**Proteome changes after p62/SQSTM1 knockdown in mutant p53 R273H human cancer cells**

Human cancer cells carrying the p53 R273H mutant were depleted of p62/SQSTM1 with a short hairpin RNA and compared with cells carrying a control hairpin. p62 binds polyubiquitinated proteins and delivers them to autophagy or the proteasome. The study reports that p62 partners with mutant p53 to drive the degradation of cell-adhesion proteins and to promote migration.

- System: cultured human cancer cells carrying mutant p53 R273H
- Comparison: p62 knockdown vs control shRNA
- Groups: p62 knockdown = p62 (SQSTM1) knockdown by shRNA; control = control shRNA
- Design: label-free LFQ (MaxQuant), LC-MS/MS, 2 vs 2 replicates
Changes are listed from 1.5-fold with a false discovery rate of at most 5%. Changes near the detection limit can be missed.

Of 4163 proteins compared, 72 were higher and 51 lower in “p62 knockdown” than in “control”.

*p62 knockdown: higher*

| gene | protein id | description | fold |
| --- | --- | --- | --- |
| MYL9 | P24844 | Myosin regulatory light polypeptide 9 | 3.6× |
| SOD2 | P04179 | Superoxide dismutase [Mn], mitochondrial | 2.9× |
| PEDS1 | A5PLL7 | Plasmanylethanolamine desaturase 1 | 2.8× |
| CYP1B1 | Q16678 | Cytochrome P450 1B1 | 2.7× |
| GLIPR2 | Q9H4G4 | Golgi-associated plant pathogenesis-related protein 1 | 2.6× |
| MAN2B2 | Q9Y2E5 | Epididymis-specific alpha-mannosidase | 2.4× |
| CTSV | O60911 | Cathepsin L2 | 2.3× |
| LGALS3 | P17931 | Galectin-3 | 2.2× |
| C17orf75 | Q9HAS0 | Protein Njmu-R1 | 2.2× |
| GLB1 | P16278 | Beta-galactosidase | 2.2× |
| GM2A | P17900 | Ganglioside GM2 activator | 2.1× |
| CCM2 | Q9BSQ5 | Cerebral cavernous malformations 2 protein | 2× |
| ADGRG2 | Q8IZP9 | Adhesion G-protein coupled receptor G2 | 2× |
| GLRX2 | Q9NS18 | Glutaredoxin-2, mitochondrial | 2× |
| ICAM1 | P05362 | Intercellular adhesion molecule 1 | 2× |
| PADI2 | Q9Y2J8 | Protein-arginine deiminase type-2 | 2× |
| HSDL1 | Q3SXM5 | Inactive hydroxysteroid dehydrogenase-like protein 1 | 1.9× |
| YIF1A | O95070 | Protein YIF1A | 1.9× |
| MARCKS | P29966 | Myristoylated alanine-rich C-kinase substrate | 1.9× |
| GJA1 | P17302 | Gap junction alpha-1 protein | 1.9× |
| MTARC2/MTARC1 | Q969Z3 | Mitochondrial amidoxime reducing component 2 | 1.9× |
| LRRC1 | Q9BTT6 | Leucine-rich repeat-containing protein 1 | 1.9× |
| GDAP1 | Q8TB36 | Ganglioside-induced differentiation-associated protein 1 | 1.8× |
| PPL | O60437 | Periplakin | 1.8× |
| PDLIM5 | Q96HC4 | PDZ and LIM domain protein 5 | 1.8× |
| IL18 | Q14116 | Interleukin-18 | 1.8× |
| ALDH1B1 | P30837 | Aldehyde dehydrogenase X, mitochondrial | 1.8× |
| EPPK1 | P58107 | Epiplakin | 1.8× |
| ANXA3 | P12429 | Annexin A3 | 1.7× |
| GSTK1 | Q9Y2Q3 | Glutathione S-transferase kappa 1 | 1.7× |
| CTBS | Q01459 | Di-N-acetylchitobiase | 1.7× |
| LIPA | P38571 | Lysosomal acid lipase/cholesteryl ester hydrolase | 1.7× |
| AGA | P20933 | N(4)-(beta-N-acetylglucosaminyl)-L-asparaginase | 1.7× |
| NMES1 | Q9C002 | Normal mucosa of esophagus-specific gene 1 protein | 1.7× |
| ANXA1 | P04083 | Annexin A1 | 1.7× |
| TMEM41B | Q5BJD5 | Transmembrane protein 41B | 1.7× |
| SERPINH1 | P50454 | Serpin H1 | 1.7× |
| NTPCR | Q9BSD7 | Cancer-related nucleoside-triphosphatase | 1.7× |
| HMGA2 | P52926 | High mobility group protein HMGI-C | 1.7× |
| CYB5A | P00167 | Cytochrome b5 | 1.7× |
| CTSB | P07858 | Cathepsin B | 1.7× |
| RAB27B | O00194 | Ras-related protein Rab-27B | 1.7× |
| STX3 | Q13277 | Syntaxin-3 | 1.6× |
| NHLRC3 | Q5JS37 | NHL repeat-containing protein 3 | 1.6× |
| EPS15 | P42566 | Epidermal growth factor receptor substrate 15 | 1.6× |
| SLC25A4 | P12235 | ADP/ATP translocase 1 | 1.6× |
| UBE2D2/UBE2D3 | P62837 | Ubiquitin-conjugating enzyme E2 D2 | 1.6× |
| PRCP | P42785 | Lysosomal Pro-X carboxypeptidase | 1.6× |
| IGF1R | P08069 | Insulin-like growth factor 1 receptor | 1.6× |
| MFGE8 | Q08431 | Lactadherin | 1.6× |
| GOSR2 | O14653 | Golgi SNAP receptor complex member 2 | 1.6× |
| DNASE2 | O00115 | Deoxyribonuclease-2-alpha | 1.6× |
| EHHADH | Q08426 | Peroxisomal bifunctional enzyme | 1.6× |
| ERO1A | Q96HE7 | ERO1-like protein alpha | 1.6× |
| MVP | Q14764 | Major vault protein | 1.6× |
| TMEM167A | Q8TBQ9 | Protein kish-A | 1.6× |
| SNX9 | Q9Y5X1 | Sorting nexin-9 | 1.5× |
| LIMA1 | Q9UHB6 | LIM domain and actin-binding protein 1 | 1.5× |
| FLNA | P21333 | Filamin-A | 1.5× |
| GPRC5A | Q8NFJ5 | Retinoic acid-induced protein 3 | 1.5× |
| FLNB | O75369 | Filamin-B | 1.5× |
| AGO2 | Q9UKV8 | Protein argonaute-2 | 1.5× |
| AK3 | Q9UIJ7 | GTP:AMP phosphotransferase AK3, mitochondrial | 1.5× |
| EI24 | O14681 | Etoposide-induced protein 2.4 homolog | 1.5× |
| TAP1 | Q03518 | Antigen peptide transporter 1 | 1.5× |
| CLIC4 | Q9Y696 | Chloride intracellular channel protein 4 | 1.5× |
| MYPN | Q86TC9 | Myopalladin | 1.5× |
| OSBPL10 | Q9BXB5 | Oxysterol-binding protein-related protein 10 | 1.5× |
| DERL2 | Q9GZP9 | Derlin-2 | 1.5× |
| Q6ZSR9 | Q6ZSR9 | Uncharacterized protein FLJ45252 | 1.5× |
| NPEPPS | P55786 | Puromycin-sensitive aminopeptidase | 1.5× |
| H6PD | O95479 | GDH/6PGL endoplasmic bifunctional protein | 1.5× |

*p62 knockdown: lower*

| gene | accession | protein | fold |
| --- | --- | --- | --- |
| SQSTM1 | Q13501 | Sequestosome-1 | 3.8× |
| KIF20B | Q96Q89 | Kinesin-like protein KIF20B | 3.3× |
| HSPA13 | P48723 | Heat shock 70 kDa protein 13 | 3.2× |
| PRIM1 | P49642 | DNA primase small subunit | 2.9× |
| NCEH1 | Q6PIU2 | Neutral cholesterol ester hydrolase 1 | 2.9× |
| H1-4 | P10412 | Histone H1.4 | 2.4× |
| LBR | Q14739 | Delta(14)-sterol reductase LBR | 2.4× |
| ANPEP | P15144 | Aminopeptidase N | 2.2× |
| ITSN2 | Q9NZM3 | Intersectin-2 | 2.2× |
| SPAG5 | Q96R06 | Sperm-associated antigen 5 | 2.2× |
| UAP1 | Q16222 | UDP-N-acetylhexosamine pyrophosphorylase | 2.2× |
| TRPV2 | Q9Y5S1 | Transient receptor potential cation channel subfamily V member 2 | 2.1× |
| EPHB2 | P29323 | Ephrin type-B receptor 2 | 2.1× |
| SLC26A2 | P50443 | Sulfate transporter | 2.1× |
| TGOLN2 | O43493 | Trans-Golgi network integral membrane protein 2 | 2× |
| KNSTRN | Q9Y448 | Small kinetochore-associated protein | 2× |
| NT5E | P21589 | 5'-nucleotidase | 2× |
| KCNMA1 | Q12791 | Calcium-activated potassium channel subunit alpha-1 | 2× |
| PPP2R2A | P63151 | Serine/threonine-protein phosphatase 2A 55 kDa regulatory subunit B alpha isoform | 2× |
| LPCAT2 | Q7L5N7 | Lysophosphatidylcholine acyltransferase 2 | 2× |
| WDR76 | Q9H967 | WD repeat-containing protein 76 | 1.9× |
| TYSND1 | Q2T9J0 | Peroxisomal leader peptide-processing protease | 1.9× |
| EEF1A2 | Q05639 | Elongation factor 1-alpha 2 | 1.9× |
| SLC20A1 | Q8WUM9 | Sodium-dependent phosphate transporter 1 | 1.9× |
| ITGA3 | P26006 | Integrin alpha-3 | 1.8× |
| MCAM | P43121 | Cell surface glycoprotein MUC18 | 1.8× |
| SOAT1 | P35610 | Sterol O-acyltransferase 1 | 1.8× |
| TMEM87A | Q8NBN3 | Transmembrane protein 87A | 1.8× |
| TYMS | P04818 | Thymidylate synthase | 1.8× |
| PLAU | P00749 | Urokinase-type plasminogen activator | 1.8× |
| C8orf33 | Q9H7E9 | UPF0488 protein C8orf33 | 1.7× |
| CDKN2AIP | Q9NXV6 | CDKN2A-interacting protein | 1.7× |
| ACADVL | P49748 | Very long-chain specific acyl-CoA dehydrogenase, mitochondrial | 1.7× |
| GTF2E1 | P29083 | General transcription factor IIE subunit 1 | 1.7× |
| CES1 | P23141 | Liver carboxylesterase 1 | 1.6× |
| XPOT | O43592 | Exportin-T | 1.6× |
| PDXDC1 | Q6P996 | Pyridoxal-dependent decarboxylase domain-containing protein 1 | 1.6× |
| RPL37 | P61927 | Large ribosomal subunit protein eL37 | 1.6× |
| FAR1 | Q8WVX9 | Fatty acyl-CoA reductase 1 | 1.6× |
| KIF20A | O95235 | Kinesin-like protein KIF20A | 1.6× |
| TSN | Q15631 | Translin | 1.5× |
| AFAP1L2 | Q8N4X5 | Actin filament-associated protein 1-like 2 | 1.5× |
| TPRG1L | Q5T0D9 | Tumor protein p63-regulated gene 1-like protein | 1.5× |
| CRYBG1 | Q9Y4K1 | Beta/gamma crystallin domain-containing protein 1 | 1.5× |
| SRFBP1 | Q8NEF9 | Serum response factor-binding protein 1 | 1.5× |
| TMEM245 | Q9H330 | Transmembrane protein 245 | 1.5× |
| BLVRB | P30043 | Flavin reductase (NADPH) | 1.5× |
| COQ9 | O75208 | Ubiquinone biosynthesis protein COQ9, mitochondrial | 1.5× |
| PHIP | Q8WWQ0 | PH-interacting protein | 1.5× |
| AURKA | O14965 | Aurora kinase A | 1.5× |
| ANXA6 | P08133 | Annexin A6 | 1.5× |

SQSTM1 itself is among the most reduced proteins. Several lysosomal hydrolases and their cofactors rise, including cathepsin L2, beta-galactosidase, GM2 activator and a lysosomal mannosidase. The adhesion and junction proteins ICAM1 and connexin 43 (GJA1) also increase. As with any single hairpin, some changes could be off-target effects.